## Equus caballus LOC100059285, Tubulin alpha chain

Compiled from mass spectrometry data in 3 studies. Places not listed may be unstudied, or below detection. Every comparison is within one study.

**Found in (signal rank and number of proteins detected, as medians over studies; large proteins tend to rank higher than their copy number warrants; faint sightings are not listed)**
right atrium: #220 of 3000 (1 study)
left ventricle: #330 of 2700 (1 study)
left atrium: #560 of 2800 (2 studies, 260 to 880)
dental pulp: #410 of 880 (1 study)